Reverse-engineered gacA/fabB double mutant versus parental genome-reduced Pseudomonas putida on acetate: proteome

Two point mutations that arose during the evolution of a genome-reduced Pseudomonas putida KT2440 strain (SEM1.4) for acetate tolerance were introduced into the parental strain: E197K in gacA and L77P in fabB. The double mutant and the parent were grown in minimal medium with 100 mM acetate and compared at mid-exponential phase. GacA is the response regulator of the GacS/GacA system, which governs secondary metabolism and secretion systems. FabB is a beta-ketoacyl-ACP synthase needed for unsaturated fatty-acid synthesis.

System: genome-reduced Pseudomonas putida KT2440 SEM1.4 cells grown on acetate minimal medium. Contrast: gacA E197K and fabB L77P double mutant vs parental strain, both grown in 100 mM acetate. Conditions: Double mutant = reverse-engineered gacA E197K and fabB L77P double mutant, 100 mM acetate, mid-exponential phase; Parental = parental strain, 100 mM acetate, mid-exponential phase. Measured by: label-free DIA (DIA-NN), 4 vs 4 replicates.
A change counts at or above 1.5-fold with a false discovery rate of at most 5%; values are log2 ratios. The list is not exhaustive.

Of 1510 proteins tested, 98 were higher and 241 lower in “Double mutant” than in “Parental”.

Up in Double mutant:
  PP_3179 Transcriptional regulator, LysR family | +4.8
  PP_4220 Non-ribosomal peptide synthetase domain protein, putative | +4.5
  fumC-1 Fumarate hydratase class II | +4.5
  pvdE Pyoverdine ABC export system, permease/ATP-binding protein | +3.4
  PP_4223 Diaminobutyrate-2-oxoglutarate transaminase | +3.0
  PP_4804 Lipoprotein, rare lipoprotein A family | +2.9
  PP_4849 DnaK protein, putative | +2.8
  PP_3797 Peptidase | +2.6
  PP_0196 ABC transporter, ATP-binding protein, putative | +2.4
  PP_4421 Aminotransferase, class III | +2.3
  PP_5378 Cytochrome c family protein | +2.1
  PP_4563 S1 motif domain-containing protein | +2.0
  PP_3798 Thiamine pyrophosphate-binding protein | +2.0
  PP_1668 DnaA family protein | +1.9
  hisF Imidazole glycerol phosphate synthase subunit HisF | +1.9
  braF Branched-chain amino acid ABC transporter, ATP-binding protein | +1.9
  bkdB 2-oxoisovalerate dehydrogenase, lipoamide acyltransferase component | +1.8
  exbD Ferric siderophore transport system, inner membrane protein ExbD | +1.7
  PP_3148 Glutamine synthetase, putative | +1.6
  PP_0566 Translation initiation factor SUI1 | +1.6
  PP_2936 ABC transporter, ATP-binding protein | +1.6
  fpvA Outer membrane ferripyoverdine receptor | +1.6
  ndh NADH dehydrogenase | +1.5
  PP_0673 Uncharacterized protein | +1.5
  exbB Ferric siderophore transport system protein ExbB | +1.5
  PP_3497 Peptidase, U32 family | +1.4
  PP_4770 DUF2076 domain-containing protein | +1.4
  edd 6-phosphogluconate dehydratase | +1.4
  PP_1742 DUF485 domain-containing protein | +1.3
  PP_4562 Uncharacterized protein | +1.3
  hflD High frequency lysogenization protein HflD homolog | +1.3
  eda 2-dehydro-3-deoxyphosphogluconate aldolase/4-hydroxy-2-oxoglutarate aldolase | +1.2
  PP_0841 Rrf2 family protein | +1.2
  PP_1078 ABC transporter, ATP-binding protein, putative | +1.2
  rlmN Dual-specificity RNA methyltransferase RlmN | +1.2
  betB Betaine aldehyde dehydrogenase | +1.1
  trmJ tRNA (cytidine/uridine-2'-O-)-methyltransferase TrmJ | +1.1
  ttcA tRNA-cytidine(32) 2-sulfurtransferase | +1.1
  hrpA ATP-dependent helicase HrpA | +1.1
  PP_3800 Periplasmic protein | +1.1
  ydiJ D-2-hydroxyglutarate dehydrogenase | +1.1
  ttgB Probable efflux pump membrane transporter TtgB | +1.0
  sbcC Exonuclease SbcC | +0.9
  prfC Peptide chain release factor 3 | +0.9
  quiP Acyl-homoserine lactone acylase QuiP | +0.9
  PP_1743 Sodium:solute symporter family protein | +0.9
  PP_1068 Amino acid ABC transporter, ATP-binding protein | +0.9
  mmsA-1 Methylmalonate-semialdehyde dehydrogenase | +0.9
  rpmE Large ribosomal subunit protein bL31 | +0.9
  fmt Methionyl-tRNA formyltransferase | +0.9
  PP_4594 Cystathionine gamma-synthase, putative | +0.9
  PP_1587 Na+/H+ antiporter | +0.9
  PP_1070 Amino acid ABC transporter, permease protein | +0.8
  PP_3806 Hydrolase, isochorismatase family | +0.8
  htpX Protease HtpX | +0.8
  trhO tRNA uridine(34) hydroxylase | +0.8
  gcvP1 Glycine dehydrogenase (decarboxylating) 1 | +0.8
  folE1 GTP cyclohydrolase 1 1 | +0.8
  PP_0913 Imelysin-like domain-containing protein | +0.8
  PP_0725 TPR domain protein | +0.8
  oadA Oxaloacetate decarboxylase, alpha subunit | +0.8
  rph Ribonuclease PH | +0.7
  rsmA Ribosomal RNA small subunit methyltransferase A | +0.7
  fadB Fatty acid oxidation complex subunit alpha | +0.7
  PP_3804 Metal ABC transporter substrate-binding protein | +0.7
  PP_4682 Lipoprotein, putative | +0.7
  PP_0425 OsmC family protein | +0.7
  hupA DNA-binding protein HU-alpha | +0.7
  PP_4766 ATP-dependent RNA helicase, DEAD box family | +0.7
  opgG Glucans biosynthesis protein G | +0.7
  PP_0773 OmpA family protein | +0.7
  PP_0154 Acetyl-CoA hydrolase/transferase family protein | +0.7
  betA Oxygen-dependent choline dehydrogenase | +0.6
  sthA Soluble pyridine nucleotide transhydrogenase | +0.6
  PP_1289 UPF0246 protein PP_1289 | +0.6
  PP_2182 ProQ/FinO domain-containing protein | +0.6
  ffh Signal recognition particle protein | +0.6
  PP_1261 D-isomer specific 2-hydroxyacid dehydrogenase family protein | +0.6
  mutS DNA mismatch repair protein MutS | +0.6
  PP_2432 Oxygen-insensitive NAD(P)H nitroreductase | +0.6

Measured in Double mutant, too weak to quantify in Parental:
  ppsD Non-ribosomal siderophore peptide synthetase | 4/4 replicates
  PP_0861 Outer membrane ferric siderophore receptor | 4/4 replicates
  PP_4243 Pyoverdine synthetase | 4/4 replicates
  PP_4213 Dipeptidase, putative | 4/4 replicates
  PP_4245 Siderophore biosynthesis protein, putative | 4/4 replicates
  PP_3612 TonB-dependent receptor, putative | 4/4 replicates
  metN1 Methionine import ATP-binding protein MetN 1 | 4/4 replicates
  PP_3553 AMP-binding domain protein | 4/4 replicates
  cysZ Sulfate transporter CysZ | 4/4 replicates
  aroP Aromatic amino acid transporter | 4/4 replicates
  PP_3796 L-ornithine N5-oxygenase | 4/4 replicates
  PP_4214 Aminotransferase, class V | 4/4 replicates
  PP_0860 Sulfite reductase, flavoprotein component, putative | 4/4 replicates
  PP_1125 Helicase, putative | 4/4 replicates
  PP_4221 Non-ribosomal peptide synthetase | 4/4 replicates
  PP_4422 Succinate-semialdehyde dehydrogenase, putative | 4/4 replicates
  PP_0867 FecA-like outer membrane receptor | 4/4 replicates
  PP_1067 Histidine kinase | 4/4 replicates

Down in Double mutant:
  PP_0570 Extracellular protein, putative | -7.6
  PP_3090 OmpA domain protein | -6.8
  PP_3088 ImpA N-terminal domain-containing protein | -6.8
  PP_3108 Rhs-related protein | -6.5
  PP_3099 Uricase/urate oxidase | -6.3
  PP_3100 Type VI secretion protein | -6.2
  PP_3093 Type VI secretion system baseplate subunit TssK | -5.7
  PP_4923 Outer membrane efflux protein | -5.4
  metY O-acetylhomoserine sulfhydrylase | -5.3
  glgB 1,4-alpha-glucan branching enzyme GlgB | -5.0
  PP_3095 Chaperone-associated ATPase, putative | -4.8
  PP_3691 DNA helicase-related protein | -4.7
  PP_0258 LysM domain protein | -4.7
  PP_3761 Sensor histidine kinase/response regulator | -4.6
  glgX Glycogen operon protein GlgX homolog | -4.5
  PP_3742 Glutathione S-transferase family protein | -4.4
  PP_4054 DUF2934 domain-containing protein | -4.4
  PP_1893 Acyl-CoA dehydrogenase, putative | -4.2
  PP_0765 Adhesin | -4.1
  PP_3988 ATP-binding protein | -4.1
  selA L-seryl-tRNA(Sec) selenium transferase | -3.8
  PP_4981 UPF0312 protein PP_4981 | -3.5
  PP_4448 Helicase HerA central domain-containing protein | -3.5
  PP_2165 Response regulator | -3.4
  PP_4704 DUF748 domain-containing protein | -3.3
  PP_1230 DUF945 domain-containing protein | -3.2
  trpC Indole-3-glycerol phosphate synthase | -3.2
  PP_4554 Activator of Hsp90 ATPase homologue 1/2-like C-terminal domain-containing protein | -3.2
  PP_3107 DUF1795 domain-containing protein | -3.0
  algC Phosphomannomutase/phosphoglucomutase | -3.0
  rmlC dTDP-4-dehydrorhamnose 3,5-epimerase | -3.0
  PP_3491 Enoly-coenzyme A hydratase/isomerase family protein | -3.0
  PP_2422 Alkyl hydroperoxide reductase AhpD | -3.0
  fadD2 Long-chain-fatty-acid--CoA ligase | -2.9
  PP_0766 DUF1329 domain-containing protein | -2.9
  PP_1786 Glycosyl transferase, putative | -2.8
  PP_1791 Aldolase/synthase, putative | -2.7
  PP_1060 Glutamate synthase, large subunit, putative | -2.7
  PP_0428 HIT family protein | -2.7
  pcaD 3-oxoadipate enol-lactone hydrolase | -2.7
  PP_0112 ABC transporter, periplasmic binding protein, putative | -2.6
  PP_3611 Uncharacterized protein | -2.6
  acnA Aconitate hydratase | -2.5
  PP_3569 Quinate dehydrogenase (Pyrroloquinoline-quinone), putative | -2.5
  PP_4305 Periplasmic thiosulfate-binding protein | -2.5
  csrA Translational regulator CsrA | -2.4
  rmlA Glucose-1-phosphate thymidylyltransferase | -2.4
  glgP Alpha-1,4 glucan phosphorylase | -2.3
  PP_1314 Oxidoreductase, aldo/keto reductase family | -2.3
  tolC Agglutination protein | -2.3
  PP_4898 tRNA threonylcarbamoyladenosine biosynthesis protein TsaE | -2.3
  PP_1795 Uncharacterized protein | -2.3
  minE Cell division topological specificity factor | -2.3
  pdxH Pyridoxine/pyridoxamine 5'-phosphate oxidase | -2.3
  lsfA Antioxidant protein LsfA | -2.2
  PP_1792 Glycosyl transferase, group 2 family protein | -2.1
  chrR Quinone reductase | -2.1
  PP_0396 UPF0229 protein PP_0396 | -2.1
  PP_0165 GGDEF domain protein | -2.1
  PP_2648 Universal stress protein family | -2.1
  icd Isocitrate dehydrogenase | -2.1
  PP_0357 ACT domain protein | -2.1
  PP_0893 ThiJ/PfpI family protein | -2.0
  PP_3089 Type VI secretion system effector, Hcp1 family | -2.0
  PP_0581 3-oxoacyl-(Acyl-carrier-protein) reductase | -2.0
  PP_0395 Type IV piliation protein | -2.0
  fumC Fumarate hydratase class II | -2.0
  PP_5206 Membrane fusion protein | -1.9
  greA Transcription elongation factor GreA | -1.9
  lipB Octanoyltransferase | -1.9
  ppiC-2 Peptidyl-prolyl cis-trans isomerase C | -1.9
  PP_2486 NADH-dependent flavin oxidoreductase, Oye family | -1.9
  PP_3370 Oxidoreductase, aldo/keto reductase family | -1.9
  PP_0227 Cysteine ABC transporter, periplasmic cysteine-binding protein, putative | -1.9
  pet18 Aminopyrimidine aminohydrolase | -1.8
  gcd Glucose dehydrogenase (Pyrroloquinoline-quinone) | -1.8
  ohr Organic hydroperoxide resistance protein | -1.8
  cmk Cytidylate kinase | -1.8
  sodB Superoxide dismutase [Fe] | -1.8
  ppnP Pyrimidine/purine nucleoside phosphorylase | -1.8
  PP_2187 Universal stress protein family | -1.8
  PP_0824 Phosphate ABC transporter, periplasmic phosphate-binding protein, putative | -1.8
  PP_1816 Alcohol dehydrogenase, zinc-containing | -1.8
  PP_5118 Thiosulfate sulfurtransferase, putative | -1.8
  PP_0183 Glutathione S-transferase family protein | -1.8
  PP_1752 Polyphosphate kinase-2-related domain-containing protein | -1.7
  gcvH2 Glycine cleavage system H protein 2 | -1.7
  PP_0397 Protein kinase | -1.7
  elbB Enhancing lycopene biosynthesis protein 2 | -1.7
  PP_5234 Nitrogen regulatory protein P-II | -1.7
  PP_1502 OmpA family protein | -1.7
  PP_0139 Lipoprotein, putative | -1.7
  PP_5303 Endoribonuclease | -1.7
  PP_4657 Metallopeptidase, zinc binding | -1.7
  PP_2105 DUF883 domain-containing protein | -1.6
  braC Branched-chain amino acid ABC transporter, periplasmic amino acid-binding protein | -1.6
  fabD Malonyl CoA-acyl carrier protein transacylase | -1.6
  xanA Phosphomannomutase | -1.6
  pilH Type IV pili response regulator PilH | -1.6
  PP_5156 DUF4399 domain-containing protein | -1.5
  rpoS RNA polymerase sigma factor RpoS | -1.5
  arcC Carbamate kinase | -1.5
  PP_0127 Thiol:disulfide interchange protein | -1.5
  trpA Tryptophan synthase alpha chain | -1.5
  PP_3754 Beta-ketothiolase | -1.5
  PP_2189 DUF883 domain-containing protein | -1.4
  gcvT Aminomethyltransferase | -1.4
  PP_5365 Cyclopropane-fatty-acyl-phospholipid synthase, putative | -1.4
  frr Ribosome-recycling factor | -1.4
  glnD Bifunctional uridylyltransferase/uridylyl-removing enzyme | -1.4
  phoP Transcriptional regulatory protein PhoP | -1.3
  PP_0592 Oxidoreductase, short chain dehydrogenase/reductase family | -1.3
  tal Transaldolase | -1.3
  anr Transcriptional regulator Anr | -1.3
  PP_4034 N-carbamoyl-beta-alanine amidohydrolase, putative | -1.3
  efp Elongation factor P | -1.3
  rmlB dTDP-glucose 4,6-dehydratase | -1.3
  tpx Probable thiol peroxidase | -1.2
  PP_0886 DUF541 domain-containing protein | -1.2
  adk Adenylate kinase | -1.2
  PP_2052 Hydrolase, haloacid dehalogenase-like family | -1.2
  PP_3839 Alcohol dehydrogenase, zinc-containing | -1.2
  PP_0614 N-carbamoyl-beta-alanine amidohydrolase, putative | -1.2
  PP_0985 Cold-shock domain family protein | -1.2
  fabB 3-oxoacyl-(Acyl-carrier-protein) synthase I | -1.2
  trx-2 Thioredoxin | -1.2
  PP_0545 Aldehyde dehydrogenase family protein | -1.2
  PP_1895 ABC transporter, ATP-binding protein | -1.2
  acpP Acyl carrier protein | -1.2
  rmlD dTDP-4-dehydrorhamnose reductase | -1.2
  ispH 4-hydroxy-3-methylbut-2-enyl diphosphate reductase | -1.2
  PP_1487 Tellurite resistance TerB family protein | -1.2
  rubB Rubredoxin reductase | -1.2
  PP_4570 Aspartyl/asparaginy/proline hydroxylase domain-containing protein | -1.2
  PP_4802 UPF0250 protein PP_4802 | -1.1
  hisA 1-(5-phosphoribosyl)-5-[(5-phosphoribosylamino)methylideneamino] imidazole-4-carboxamide isomerase | -1.1
  amgK N-acetylmuramate/N-acetylglucosamine kinase | -1.1
  PP_5258 Aldehyde dehydrogenase family protein | -1.1
  PP_0820 Acetyltransferase, GNAT family | -1.1
  ppiB Peptidyl-prolyl cis-trans isomerase | -1.1
  potF-2 Putrescine ABC transporter, periplasmic putrescine-binding protein | -1.1
  dksA RNA polymerase-binding transcription factor DksA | -1.1
  hpf Ribosome hibernation promoting factor | -1.1
  PP_5311 Signal transduction protein | -1.1
  PP_0086 Dodecin flavoprotein | -1.1
  PP_0591 Adenine deaminase | -1.1
  PP_2140 PasA protein | -1.1
  PP_0541 Acetyltransferase, GNAT family | -1.0
  arcB Ornithine carbamoyltransferase, catabolic | -1.0
  PP_1291 PhoH family protein | -1.0
  cspA-2 Cold shock protein CspA | -1.0
  PP_0321 L-threonine aldolase | -1.0
  gnd 6-phosphogluconate dehydrogenase | -1.0
  PP_4867 Branched-chain amino acid ABC transporter, periplasmic amino acid-binding protein | -1.0
  mupP N-acetylmuramic acid 6-phosphate phosphatase | -1.0
  PP_0382 Carbon-nitrogen hydrolase family protein | -1.0
  PP_4639 CobW/P47K family protein | -1.0
  PP_1488 Methyl-accepting chemotaxis transducer | -1.0
  PP_5309 Transcriptional regulator, LysR family | -1.0
  PP_1787 Tetratricopeptide repeat protein | -1.0
  PP_0368 Acyl-CoA dehydrogenase, putative | -1.0
  phoU Phosphate-specific transport system accessory protein PhoU | -1.0
  trpG Anthranilate synthase, component II | -0.9
  PP_3106 Uncharacterized protein | -0.9
  PP_1478 Xenobiotic reductase, putative | -0.9
  PP_4037 Glutamate synthase, small subunit, putative | -0.9
  PP_4038 Dihydroorotate dehydrogenase family protein | -0.9
  PP_1235 AhpC/TSA family protein | -0.9
  slyD Peptidyl-prolyl cis-trans isomerase | -0.9
  arcA Arginine deiminase | -0.9
  gloA Lactoylglutathione lyase | -0.9
  PP_1908 Peptidase, putative | -0.9
  PP_1794 DUF4214 domain-containing protein | -0.8
  cbpA Curved DNA-binding protein | -0.8
  mscL Large-conductance mechanosensitive channel | -0.8
  PP_4588 Nitroreductase family protein | -0.8
  pgi2/pgi1 Glucose-6-phosphate isomerase 2 | -0.8
  nadE NH(3)-dependent NAD(+) synthetase | -0.8
  glmU Bifunctional protein GlmU | -0.7
  tpiA Triosephosphate isomerase | -0.7
  ilvE Branched-chain-amino-acid aminotransferase | -0.7
  PP_3496 Endoribonuclease L-PSP | -0.7
  katG Catalase-peroxidase | -0.7
  proC-2 Pyrroline-5-carboxylate reductase | -0.7
  PP_1481 Betaine aldehyde dehydrogenase, putative | -0.7
  metK S-adenosylmethionine synthase | -0.7
  pip Proline iminopeptidase | -0.7
  fadB1x Enoyl-CoA hydratase/isomerase FadB1x | -0.7
  PP_1081 Glutaredoxin | -0.7
  nudE ADP compound hydrolase | -0.7
  nadC Nicotinate-nucleotide pyrophosphorylase | -0.7
  phaJ1 Enoyl-CoA hydratase, R-specific | -0.7
  PP_4760 Alcohol dehydrogenase, zinc-containing | -0.6
  argJ Arginine biosynthesis bifunctional protein ArgJ | -0.6
  bfr Ferroxidase | -0.6
  oprH Outer membrane protein H1 | -0.6
  PP_4950 Metalloprotease TldD/E C-terminal domain-containing protein | -0.6
  lpxC UDP-3-O-acyl-N-acetylglucosamine deacetylase | -0.6
  PP_1845 Enoyl-CoA hydratase/isomerase family protein | -0.6

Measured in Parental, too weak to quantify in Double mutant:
  PP_3091 ImcF-like family protein | 4/4 replicates
  proC-1 Pyrroline-5-carboxylate reductase | 4/4 replicates
  PP_3775 Sarcosine oxidase, putative | 4/4 replicates
  PP_1661 Dehydrogenase subunit, putative | 4/4 replicates
  PP_3777 Methyltransferase domain-containing protein | 4/4 replicates
  PP_1246 Conserved domain protein | 4/4 replicates
  PP_1659 Cytochrome C | 4/4 replicates
  PP_5395 N(4)-bis(aminopropyl)spermidine synthase C-terminal domain-containing protein | 4/4 replicates
  PP_3784 Conserved domain protein | 4/4 replicates
  PP_3781 Oxygen-independent Coproporphyrinogen III oxidase family protein | 4/4 replicates
  PP_3783 Syringomycin biosynthesis enzyme 2 | 4/4 replicates
  PP_3097 Type VI secretion system baseplate subunit TssF | 4/4 replicates
  PP_4834 SPFH domain/Band 7 family protein | 4/4 replicates
  PP_1245 SH3b domain-containing protein | 4/4 replicates
  PP_3096 Type VI secretion system baseplate subunit TssG | 4/4 replicates
  PP_3786 Aminotransferase | 4/4 replicates
  malQ 4-alpha-glucanotransferase | 4/4 replicates
  PP_3638 Acyl-CoA dehydrogenase, putative | 4/4 replicates
  PP_1821 Glutathione S-transferase family protein | 4/4 replicates
  PP_2007 P-47-related protein | 4/4 replicates
  PP_1726 ABC transporter, periplasmic binding protein | 4/4 replicates
  eco Ecotin | 4/4 replicates
  ssuD Alkanesulfonate monooxygenase | 4/4 replicates
  glgA Glycogen synthase | 4/4 replicates
  PP_1790 Acylneuraminate cytidylyltransferase, putative | 4/4 replicates
  PP_3680 OLD protein-like TOPRIM domain-containing protein | 4/4 replicates
  rnk Nucleoside diphosphate kinase regulator | 4/4 replicates
  PP_3087 Excinuclease ABC, A subunit, putative | 4/4 replicates
  PP_1793 Glycosyl transferase, group 2 family protein | 4/4 replicates
  PP_0586 Heavy metal translocating P-type ATPase | 4/4 replicates
  PP_2853 Transporter | 4/4 replicates
  PP_0203 Tabtoxinine-beta-lactam limiting dipeptidase, putative | 4/4 replicates
  PP_3785 Uncharacterized protein | 4/4 replicates
  PP_3788 Non-ribosomal peptide synthetase, putative | 4/4 replicates
  PP_1660 Sorbitol dehydrogenase | 4/4 replicates
  PP_0142 ABC transporter, permease protein, putative | 4/4 replicates
  glgE Alpha-1,4-glucan:maltose-1-phosphate maltosyltransferase | 4/4 replicates
  wbpZ Glycosyl transferase WbpZ | 4/4 replicates
  PP_4100 Transcriptional regulator, Cro/CI family | 4/4 replicates
  PP_4051 Malto-oligosyltrehalose trehalohydrolase | 4/4 replicates
  PP_2258 Sensory box protein | 4/4 replicates
  dapF-1 Diaminopimelate epimerase | 4/4 replicates

Many type VI secretion system proteins, including TssK, TssF and the Rhs-related protein PP_3108, drop sharply or are not detected in the double mutant. Glycogen enzymes (glgA, glgB, glgX) are lower as well. Pyoverdine synthesis and siderophore uptake proteins rise or appear only in the mutant, among them pvdE, ppsD, FpvA and ExbB/ExbD, pointing to stronger iron acquisition.